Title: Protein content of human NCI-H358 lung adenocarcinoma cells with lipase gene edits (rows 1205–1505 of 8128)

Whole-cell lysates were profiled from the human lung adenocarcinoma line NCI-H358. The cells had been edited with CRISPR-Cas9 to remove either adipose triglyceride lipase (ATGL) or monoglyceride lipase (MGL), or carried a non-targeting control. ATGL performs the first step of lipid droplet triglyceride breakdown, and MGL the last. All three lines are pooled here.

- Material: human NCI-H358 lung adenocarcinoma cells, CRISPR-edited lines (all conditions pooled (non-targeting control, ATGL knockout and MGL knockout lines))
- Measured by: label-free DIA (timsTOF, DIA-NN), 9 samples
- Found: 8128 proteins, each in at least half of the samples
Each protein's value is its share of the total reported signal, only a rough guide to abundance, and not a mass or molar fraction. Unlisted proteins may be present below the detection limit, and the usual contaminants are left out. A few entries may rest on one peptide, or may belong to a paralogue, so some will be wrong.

- FKBP7; 160 ppm
- CD109; 160 ppm
- ATXN2L; 160 ppm
- HNRNPLL; 160 ppm
- CRKL; 160 ppm
- SLFN5; 160 ppm
- ZC3HAV1; 160 ppm
- PRKAR2A; 160 ppm
- NLN; 160 ppm
- RRS1; 160 ppm
- COPS6; 160 ppm
- PNN; 160 ppm
- CCN1; 150 ppm
- DRAP1; 150 ppm
- RPL28; 150 ppm
- ESYT1; 150 ppm
- NOP2; 150 ppm
- SFXN3; 150 ppm
- MYDGF; 150 ppm
- PPP2CA; 150 ppm
- AASDHPPT; 150 ppm
- RANBP2; 150 ppm
- LAMTOR5; 150 ppm
- CSRP1; 150 ppm
- DRG1; 150 ppm
- NDUFS3; 150 ppm
- TJP2; 150 ppm
- TTC1; 150 ppm
- TIMM8A; 150 ppm
- PSMD7; 150 ppm
- CSNK2B; 150 ppm
- TMOD3; 150 ppm
- CD44; 150 ppm
- TCOF1; 150 ppm
- RPE; 150 ppm
- MRPL17; 150 ppm
- PRPS2; 150 ppm
- BLVRA; 150 ppm
- DDX46; 150 ppm
- HGH1; 150 ppm
- TP53BP1; 150 ppm
- TOMM34; 150 ppm
- PREP; 150 ppm
- CSNK1A1; 150 ppm
- RPL39/RPL39P5; 150 ppm
- QSER1; 150 ppm
- CBX5; 150 ppm
- AFG2A; 150 ppm
- NAXE; 150 ppm
- USO1; 150 ppm
- CPSF7; 150 ppm
- EIF2B5; 150 ppm
- LSM6; 150 ppm
- PITPNB; 150 ppm
- POTEI; 150 ppm
- ARAP1; 150 ppm
- ELOC; 150 ppm
- DNPEP; 150 ppm
- LRBA; 150 ppm
- AGRN; 140 ppm
- NPLOC4; 140 ppm
- ALDH18A1; 140 ppm
- HK1; 140 ppm
- TNPO3; 140 ppm
- TARDBP; 140 ppm
- TNFAIP2; 140 ppm
- EXOSC6; 140 ppm
- DIS3; 140 ppm
- BROX; 140 ppm
- ACADVL; 140 ppm
- PMM2; 140 ppm
- EIF3M; 140 ppm
- IARS2; 140 ppm
- SLC25A10; 140 ppm
- HDAC2; 140 ppm
- THOC3; 140 ppm
- FAF2; 140 ppm
- SNX2; 140 ppm
- CHD4; 140 ppm
- EXOSC2; 140 ppm
- ACO2; 140 ppm
- HDLBP; 140 ppm
- SPCS3; 140 ppm
- TMED5; 140 ppm
- CLDN3; 140 ppm
- AP2M1; 140 ppm
- SAE1; 140 ppm
- ECPAS; 140 ppm
- PSMD8; 140 ppm
- TOMM70; 140 ppm
- DNAJA1; 140 ppm
- UBTF; 140 ppm
- IFT70A; 140 ppm
- POLD1; 140 ppm
- AKR7A2; 140 ppm
- MPI; 140 ppm
- NCEH1; 140 ppm
- EIF3I; 140 ppm
- SMARCA4; 140 ppm
- GNL3; 140 ppm
- JMJD6; 140 ppm
- COX6B1; 140 ppm
- GOLPH3; 140 ppm
- GRWD1; 140 ppm
- RANGAP1; 140 ppm
- TFG; 140 ppm
- TJP1; 140 ppm
- HUWE1; 140 ppm
- VAMP8; 140 ppm
- ME1; 140 ppm
- ZNF326; 140 ppm
- PDLIM2; 140 ppm
- GALE; 140 ppm
- PPP2R5E; 140 ppm
- COPG1; 140 ppm
- CLTB; 140 ppm
- NDUFA8; 140 ppm
- HMGN3; 140 ppm
- ATP5F1D; 140 ppm
- THBS1; 140 ppm
- EDC4; 140 ppm
- DYNC1I2; 140 ppm
- TECR; 140 ppm
- KYAT3; 140 ppm
- ZFR; 140 ppm
- PPP4R1; 140 ppm
- HSPA14; 140 ppm
- GNA11; 140 ppm
- CHORDC1; 140 ppm
- DYNC1LI1; 140 ppm
- CCAR1; 140 ppm
- RDX; 140 ppm
- LONP1; 140 ppm
- ATL3; 140 ppm
- UPF1; 140 ppm
- RCN1; 140 ppm
- ACO1; 140 ppm
- UBAP2L; 130 ppm
- ARL8B; 130 ppm
- H1-0; 130 ppm
- SNRPGP15/SNRPG; 130 ppm
- NOLC1; 130 ppm
- TIMM50; 130 ppm
- UBE2C; 130 ppm
- LUC7L3; 130 ppm
- KLC1; 130 ppm
- MRPL16; 130 ppm
- FAM3C; 130 ppm
- PFAS; 130 ppm
- GNA13; 130 ppm
- LZIC; 130 ppm
- TOR1AIP1; 130 ppm
- TAF15; 130 ppm
- RPS29; 130 ppm
- NUP155; 130 ppm
- ZPR1; 130 ppm
- OGDH; 130 ppm
- SRP54; 130 ppm
- NDUFS2; 130 ppm
- MFSD10; 130 ppm
- TRA2B; 130 ppm
- COX7A2L; 130 ppm
- EML6; 130 ppm
- MANF; 130 ppm
- PWP2; 130 ppm
- SF3B5; 130 ppm
- NSDHL; 130 ppm
- GNAI3; 130 ppm
- GCLC; 130 ppm
- TFAM; 130 ppm
- NDUFB10; 130 ppm
- SDHA; 130 ppm
- PLXNB2; 130 ppm
- PGP; 130 ppm
- FLII; 130 ppm
- MAP7; 130 ppm
- MCCC2; 130 ppm
- DCTN2; 130 ppm
- SNRNP40; 130 ppm
- NUP205; 130 ppm
- PKP3; 130 ppm
- SCRIB; 130 ppm
- REEP5; 130 ppm
- LSM2; 130 ppm
- TRA2A; 130 ppm
- ACOT13; 130 ppm
- PFKL; 130 ppm
- PUM3; 130 ppm
- COPE; 130 ppm
- RNMT; 130 ppm
- UFL1; 130 ppm
- NUP214; 130 ppm
- PRKAA1; 130 ppm
- PON2; 130 ppm
- IFT81; 130 ppm
- DNAJB11; 130 ppm
- USP9Y; 130 ppm
- BYSL; 130 ppm
- QSOX1; 130 ppm
- MSI2; 130 ppm
- GGCT; 130 ppm
- RRP9; 130 ppm
- DAP3; 130 ppm
- ARPC1A; 130 ppm
- COPS3; 130 ppm
- EHD4; 130 ppm
- FXR1; 130 ppm
- CSNK2A1; 130 ppm
- SEC16A; 130 ppm
- TXNDC9; 130 ppm
- NAP1L4; 130 ppm
- AGK; 130 ppm
- HSPA2; 130 ppm
- PRPF40A; 130 ppm
- LSR; 130 ppm
- PPIG; 130 ppm
- SCAMP3; 130 ppm
- EIF1AX; 130 ppm
- SAR1A; 130 ppm
- TOMM5; 130 ppm
- ENY2; 120 ppm
- ERMP1; 120 ppm
- FBXO22; 120 ppm
- METTL1; 120 ppm
- FHL2; 120 ppm
- MGST2; 120 ppm
- CHMP4B; 120 ppm
- RAB5A; 120 ppm
- ARHGAP1; 120 ppm
- COPS8; 120 ppm
- PRRC2A; 120 ppm
- ERGIC1; 120 ppm
- PSMG1; 120 ppm
- MRPL39; 120 ppm
- ECHS1; 120 ppm
- SUCLG1; 120 ppm
- RABL6; 120 ppm
- ATP1B3; 120 ppm
- ARFIP1; 120 ppm
- XRCC1; 120 ppm
- ILVBL; 120 ppm
- SPAG5; 120 ppm
- CNOT1; 120 ppm
- SNW1; 120 ppm
- MBD2; 120 ppm
- C11orf68; 120 ppm
- YARS1; 120 ppm
- GPX4; 120 ppm
- ARPP19; 120 ppm
- VASP; 120 ppm
- PAIP1; 120 ppm
- LIMA1; 120 ppm
- MGST1; 120 ppm
- TCERG1; 120 ppm
- SLC44A1; 120 ppm
- WDR12; 120 ppm
- ABCF3; 120 ppm
- HINT2; 120 ppm
- TP53I3; 120 ppm
- SEC13; 120 ppm
- CUL3; 120 ppm
- CHD8; 120 ppm
- CIAPIN1; 120 ppm
- SEMA4B; 120 ppm
- CTH; 120 ppm
- AKR1A1; 120 ppm
- PNPO; 120 ppm
- SAMM50; 120 ppm
- ACY1; 120 ppm
- NUP54; 120 ppm
- NCBP1; 120 ppm
- EBP; 120 ppm
- ARPC1B; 120 ppm
- PAXBP1; 120 ppm
- BTF3L4; 120 ppm
- CPSF6; 120 ppm
- PPP2R5C; 120 ppm
- NFYB; 120 ppm
- CORO1A; 120 ppm
- SPCS2; 120 ppm
- EIF2AK2; 120 ppm
- TUBG1; 120 ppm
- SNRPC; 120 ppm
- USP39; 120 ppm
- DDX3Y; 120 ppm
- STRAP; 120 ppm
- SCARB2; 120 ppm
- ANLN; 120 ppm
- ATP6V1G1; 120 ppm
- SLC25A1; 120 ppm
- DARS2; 120 ppm
- THOC2; 120 ppm
- CSK; 120 ppm
- HEXA; 120 ppm
- NCAPD2; 120 ppm
- MOB4; 120 ppm
- BAZ1B; 120 ppm
- SPCS1; 120 ppm
- AFG3L2; 120 ppm
- NCAPH; 120 ppm
- FARSA; 120 ppm